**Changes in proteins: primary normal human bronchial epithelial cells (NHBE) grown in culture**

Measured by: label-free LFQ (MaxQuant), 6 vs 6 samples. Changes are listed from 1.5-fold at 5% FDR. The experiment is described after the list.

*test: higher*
RPTN (Repetin): 9.6×, 6/6 agree, q=0.005; EEF1A2 (Elongation factor 1-alpha 2): 5.5×, 6/6 agree, q=1e-05; DMKN (Dermokine): 3.4×, 6/6 agree, q=0.0001; KLK14 (Kallikrein-14): 3.4×, 5/5 agree, q=0.0007; CRNN (Cornulin): 3.2×, 6/6 agree, q=0.01; PI3 (Elafin): 3×, 6/6 agree, q=0.0007; GNL2 (Nucleolar GTP-binding protein 2): 2.9×, 6/6 agree, q=0.002; RAP1GAP (Rap1 GTPase-activating protein 1): 2.6×, 6/6 agree, q=0.0005; DUT (Deoxyuridine 5'-triphosphate nucleotidohydrolase, mitochondrial): 2.5×, 6/6 agree, q=0.02.
UPK3BL2/UPK3BL1 (Uroplakin-3b-like protein 2): 2.5×, 6/6 agree, q=0.008; VSIG10L (V-set and immunoglobulin domain-containing protein 10-like): 2.4×, 6/6 agree, q=0.003; NOP53 (Ribosome biogenesis protein NOP53): 2.4×, 6/6 agree, q=0.0009; ERCC2 (General transcription and DNA repair factor IIH helicase subunit XPD): 2.3×, 2/2 agree, q=0.02; KLK10 (Kallikrein-10): 2.3×, 6/6 agree, q=0.0001; GLUL (Glutamine synthetase): 2.3×, 6/6 agree, q=3e-05; KLK12 (Kallikrein-12): 2.2×, 3/3 agree, q=0.01; CRIP1 (Cysteine-rich protein 1): 2.2×, 5/6 agree, q=0.04; RNF167 (E3 ubiquitin-protein ligase RNF167): 2.2×, 4/5 agree, q=0.03.
ATP12A (Potassium-transporting ATPase alpha chain 2): 2.1×, 5/5 agree, q=0.03; UNC13B (Protein unc-13 homolog B): 2.1×, 5/6 agree, q=0.04; SH3TC1 (SH3 domain and tetratricopeptide repeat-containing protein 1): 2.1×, 3/3 agree, q=0.03; DERPC (Decreased expression in renal and prostate cancer protein): 2.1×, 6/6 agree, q=0.0006; NLRP10 (NACHT, LRR and PYD domains-containing protein 10): 2.1×, 5/6 agree, q=0.02; CEBPB (CCAAT/enhancer-binding protein beta): 2.1×, 5/6 agree, q=0.02; NIFK (MKI67 FHA domain-interacting nucleolar phosphoprotein): 2×, 6/6 agree, q=0.0007; BOD1L1 (Biorientation of chromosomes in cell division protein 1-like 1): 2×, 3/3 agree, q=0.03; CPA4 (Carboxypeptidase A4): 2×, 6/6 agree, q=0.005.
NF2 (Merlin): 2×, 6/6 agree, q=0.001; IGFL1 (Insulin growth factor-like family member 1): 1.9×, 5/5 agree, q=0.02; ANXA9 (Annexin A9): 1.9×, 6/6 agree, q=0.004; IL36A (Interleukin-36 alpha): 1.9×, 6/6 agree, q=0.02; TRMT1 (tRNA (guanine(26)-N(2))-dimethyltransferase): 1.9×, 6/6 agree, q=0.006; RRP15 (RRP15-like protein): 1.9×, 6/6 agree, q=0.01; NKRF (NF-kappa-B-repressing factor): 1.9×, 6/6 agree, q=0.002; GDA (Guanine deaminase): 1.9×, 6/6 agree, q=0.003; SPOUT1 (28S rRNA (uridine-N(3))-methyltransferase): 1.9×, 5/5 agree, q=0.006.
TLE3 (Transducin-like enhancer protein 3): 1.9×, 6/6 agree, q=0.02; YOD1 (Ubiquitin thioesterase OTU1): 1.8×, 4/4 agree, q=0.03; IVL (Involucrin): 1.8×, 6/6 agree, q=0.002; RDH13 (Retinol dehydrogenase 13): 1.8×, 6/6 agree, q=0.002; HMOX1 (Heme oxygenase 1): 1.8×, 6/6 agree, q=0.003; RRAD (GTP-binding protein RAD): 1.8×, 6/6 agree, q=0.02; TRMT5 (tRNA (guanine(37)-N(1))-methyltransferase): 1.8×, 6/6 agree, q=0.003; IL36RN (Interleukin-36 receptor antagonist protein): 1.8×, 6/6 agree, q=0.02; AEBP1 (Adipocyte enhancer-binding protein 1): 1.8×, 6/6 agree, q=0.01.
CMTR2 (Cap-specific mRNA (nucleoside-2'-O-)-methyltransferase 2): 1.8×, 6/6 agree, q=0.006; SHROOM3 (Protein Shroom3): 1.7×, 6/6 agree, q=0.002; FTSJ3 (pre-rRNA 2'-O-ribose RNA methyltransferase FTSJ3): 1.7×, 6/6 agree, q=0.008; PINX1 (PIN2/TERF1-interacting telomerase inhibitor 1): 1.7×, 3/3 agree, q=0.05; IRS1 (Insulin receptor substrate 1): 1.7×, 5/6 agree, q=0.03; GRPEL2 (GrpE protein homolog 2, mitochondrial): 1.7×, 5/5 agree, q=0.02; CBLL1 (E3 ubiquitin-protein ligase Hakai): 1.7×, 6/6 agree, q=0.009; NELFB (Negative elongation factor B): 1.7×, 5/6 agree, q=0.02; CSPG4 (Chondroitin sulfate proteoglycan 4): 1.7×, 6/6 agree, q=0.001.
CCDC86 (Coiled-coil domain-containing protein 86): 1.7×, 6/6 agree, q=0.004; PTPN3 (Tyrosine-protein phosphatase non-receptor type 3): 1.7×, 3/3 agree, q=0.02; SYNE1 (Nesprin-1): 1.7×, 6/6 agree, q=0.01; ATP6V1C2 (V-type proton ATPase subunit C 2): 1.7×, 6/6 agree, q=0.03; PLA2G4E (Cytosolic phospholipase A2 epsilon): 1.6×, 6/6 agree, q=0.02; PLEKHM1 (Pleckstrin homology domain-containing family M member 1): 1.6×, 6/6 agree, q=0.005; S100A12 (Protein S100-A12): 1.6×, 6/6 agree, q=0.006; CYP4F11/CYP4F2 (Cytochrome P450 4F11): 1.6×, 4/4 agree, q=0.04; ALAD (Delta-aminolevulinic acid dehydratase): 1.6×, 6/6 agree, q=0.006.
ATP1B3 (Sodium/potassium-transporting ATPase subunit beta-3): 1.6×, 6/6 agree, q=0.005; MAB21L4 (Protein mab-21-like 4): 1.6×, 6/6 agree, q=0.002; CYSRT1 (Cysteine-rich tail protein 1): 1.6×, 6/6 agree, q=0.008; HOPX (Homeodomain-only protein): 1.6×, 6/6 agree, q=0.02; RRS1 (Ribosome biogenesis regulatory protein homolog): 1.6×, 6/6 agree, q=0.001; GNL3 (Guanine nucleotide-binding protein-like 3): 1.6×, 6/6 agree, q=0.007; DHRS9 (Dehydrogenase/reductase SDR family member 9): 1.6×, 6/6 agree, q=0.02; GLTP (Glycolipid transfer protein): 1.6×, 6/6 agree, q=0.003; RBBP6 (E3 ubiquitin-protein ligase RBBP6): 1.5×, 6/6 agree, q=0.04.
RHCG (Ammonium transporter Rh type C): 1.5×, 6/6 agree, q=0.01; S100A8 (Protein S100-A8): 1.5×, 6/6 agree, q=0.0007; GULP1 (PTB domain-containing engulfment adapter protein 1): 1.5×, 4/4 agree, q=0.03; RPL7L1 (Ribosomal protein uL30-like): 1.5×, 6/6 agree, q=0.02; CLK1 (Dual specificity protein kinase CLK1): 1.5×, 5/5 agree, q=0.03; ITPR2 (Inositol 1,4,5-trisphosphate-gated calcium channel ITPR2): 1.5×, 6/6 agree, q=0.02; TTC27 (Tetratricopeptide repeat protein 27): 1.5×, 6/6 agree, q=0.04; IL36G (Interleukin-36 gamma): 1.5×, 6/6 agree, q=0.0007.

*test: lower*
UNC119 (Protein unc-119 homolog A): 4.1×, 2/2 agree, q=0.01; PRSS22 (Brain-specific serine protease 4): 3.3×, 6/6 agree, q=0.002; ADAM8 (Disintegrin and metalloproteinase domain-containing protein 8): 3.2×, 6/6 agree, q=0.006; CCS (Copper chaperone for superoxide dismutase): 2.9×, 6/6 agree, q=0.003; ABCC4 (ATP-binding cassette sub-family C member 4): 2.9×, 3/3 agree, q=0.01; RFC4 (Replication factor C subunit 4): 2.7×, 4/4 agree, q=0.006; QPRT (Nicotinate-nucleotide pyrophosphorylase [carboxylating]): 2.7×, 3/3 agree, q=0.02; MAP3K6 (Mitogen-activated protein kinase kinase kinase 6): 2.5×, 4/4 agree, q=0.02; TUBGCP3 (Gamma-tubulin complex component 3): 2.3×, 6/6 agree, q=0.009; PLAT (Tissue-type plasminogen activator): 2.3×, 5/5 agree, q=0.02; TFPI2 (Tissue factor pathway inhibitor 2): 2.3×, 6/6 agree, q=0.008; STEAP4 (Metalloreductase STEAP4): 2.2×, 3/3 agree, q=0.02; SEMA3C (Semaphorin-3C): 2.2×, 3/3 agree, q=0.03; MPDZ (Multiple PDZ domain protein): 2.2×, 5/5 agree, q=0.02; TJP3 (Tight junction protein ZO-3): 2.2×, 6/6 agree, q=0.01; MUC4 (Mucin-4): 2.2×, 6/6 agree, q=0.03; C3 (Complement C3): 2.2×, 6/6 agree, q=0.008; FADS2 (Acyl-CoA 6-desaturase): 2.1×, 6/6 agree, q=0.0003; CD46 (Membrane cofactor protein): 2.1×, 6/6 agree, q=0.01; SMURF2 (E3 ubiquitin-protein ligase SMURF2): 2.1×, 6/6 agree, q=0.005; FUT3/FUT5/FUT6 (3-galactosyl-N-acetylglucosaminide 4-alpha-L-fucosyltransferase FUT3): 2.1×, 4/4 agree, q=0.009; TRPM6 (Transient receptor potential cation channel subfamily M member 6): 2.1×, 5/6 agree, q=0.05; LOXL2 (Lysyl oxidase homolog 2): 2.1×, 5/5 agree, q=0.01; N (Nucleoprotein) from Severe acute respiratory syndrome coronavirus: 2.1×, 6/6 agree, q=0.006; MACC1 (Metastasis-associated in colon cancer protein 1): 1.9×, 5/6 agree, q=0.02; LCN2 (Neutrophil gelatinase-associated lipocalin): 1.9×, 6/6 agree, q=0.003.
MRPL24 (Large ribosomal subunit protein uL24m): 1.9×, 5/5 agree, q=0.02; HSD11B1 (11-beta-hydroxysteroid dehydrogenase 1): 1.8×, 6/6 agree, q=0.006; ATL2 (Atlastin-2): 1.8×, 6/6 agree, q=0.006; CLSTN1 (Calsyntenin-1): 1.8×, 5/6 agree, q=0.04; RBPMS (RNA-binding protein with multiple splicing): 1.8×, 6/6 agree, q=0.04; LAMC1 (Laminin subunit gamma-1): 1.7×, 6/6 agree, q=0.003; PTRHD1 (Putative peptidyl-tRNA hydrolase PTRHD1): 1.7×, 6/6 agree, q=0.002; FARP1 (FERM, ARHGEF and pleckstrin domain-containing protein 1): 1.7×, 6/6 agree, q=0.01; COPZ1 (Coatomer subunit zeta-1): 1.7×, 6/6 agree, q=0.01; PPP2R5E (Serine/threonine-protein phosphatase 2A 56 kDa regulatory subunit epsilon isoform): 1.7×, 6/6 agree, q=0.02; CYP51A1 (Lanosterol 14-alpha demethylase): 1.7×, 5/6 agree, q=0.02; YIPF6 (Protein YIPF6): 1.7×, 6/6 agree, q=0.007; LBH (Protein LBH): 1.7×, 6/6 agree, q=0.04; HSPG2 (Basement membrane-specific heparan sulfate proteoglycan core protein): 1.7×, 6/6 agree, q=0.0007; ST6GALNAC2 (Alpha-N-acetylgalactosaminide alpha-2,6-sialyltransferase 2): 1.6×, 6/6 agree, q=0.03; LIPG (Endothelial lipase): 1.6×, 4/4 agree, q=0.03; NMES1 (Normal mucosa of esophagus-specific gene 1 protein): 1.6×, 6/6 agree, q=0.0007; MAP1B (Microtubule-associated protein 1B): 1.6×, 5/5 agree, q=0.006; NLRP1 (NACHT, LRR and PYD domains-containing protein 1): 1.6×, 6/6 agree, q=0.02; WDR45 (WD repeat domain phosphoinositide-interacting protein 4): 1.6×, 5/6 agree, q=0.03; TXN2 (Thioredoxin, mitochondrial): 1.6×, 6/6 agree, q=0.02; CCM2 (Cerebral cavernous malformations 2 protein): 1.6×, 6/6 agree, q=0.02; PARD6B (Partitioning defective 6 homolog beta): 1.6×, 5/6 agree, q=0.03; ENTPD3 (Ectonucleoside triphosphate diphosphohydrolase 3): 1.6×, 5/5 agree, q=0.02; MUC20 (Mucin-20): 1.6×, 6/6 agree, q=0.01; UBXN4 (UBX domain-containing protein 4): 1.6×, 6/6 agree, q=0.005.
DSG2 (Desmoglein-2): 1.6×, 6/6 agree, q=0.0001; MSMO1 (Methylsterol monooxygenase 1): 1.6×, 5/5 agree, q=0.02; KIF3A (Kinesin-like protein KIF3A): 1.6×, 6/6 agree, q=0.008; SIPA1L3 (Signal-induced proliferation-associated 1-like protein 3): 1.5×, 5/6 agree, q=0.04; VPS26C (Vacuolar protein sorting-associated protein 26C): 1.5×, 6/6 agree, q=0.02; SEMA3A (Semaphorin-3A): 1.5×, 6/6 agree, q=0.02; ENDOG (Endonuclease G, mitochondrial): 1.5×, 5/6 agree, q=0.03; RIGI (Antiviral innate immune response receptor RIG-I): 1.5×, 6/6 agree, q=0.04; ITGA2 (Integrin alpha-2): 1.5×, 6/6 agree, q=0.0003; DAB2IP (Disabled homolog 2-interacting protein): 1.5×, 5/6 agree, q=0.03; SEC24D (Protein transport protein Sec24D): 1.5×, 6/6 agree, q=0.002; CANT1 (Soluble calcium-activated nucleotidase 1): 1.5×, 5/6 agree, q=0.02; UBE2Z (Ubiquitin-conjugating enzyme E2 Z): 1.5×, 6/6 agree, q=0.003; MFGE8 (Lactadherin): 1.5×, 6/6 agree, q=0.002; SDF4 (45 kDa calcium-binding protein): 1.5×, 5/6 agree, q=0.03; MAGED2 (Melanoma-associated antigen D2): 1.5×, 6/6 agree, q=0.0007; ITGB8 (Integrin beta-8): 1.5×, 6/6 agree, q=0.005; TINAGL1 (Tubulointerstitial nephritis antigen-like): 1.5×, 6/6 agree, q=0.004.

The two groups: DZNep vs vehicle, SARS-CoV-2 infected. Primary normal human bronchial epithelial cells from several donors were rested in growth-factor-free basal medium, pretreated for 6 h with 1.5 µM DZNep or PBS, and infected with SARS-CoV-2 at a multiplicity of 3 for 36 h. DZNep inhibits S-adenosylhomocysteine hydrolase and thereby many SAM-dependent methyltransferases, including the host cap 2'-O-methyltransferase MTr1. The study proposes that blocking MTr1 together with the viral NSP16 cap methyltransferase restrains SARS-CoV-2. Each treated culture is compared with a vehicle culture from the same donor.

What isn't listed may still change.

The viral nucleoprotein was about twofold lower with DZNep. Several host proteins that infection induces in these cells were also lower, including complement C3, tissue plasminogen activator, STEAP4 and lipocalin-2. Squamous differentiation proteins (repetin, dermokine, cornulin, elafin, kallikreins), the cap methyltransferase CMTR2 and nucleolar proteins such as GNL2, NOP53 and NIFK rose.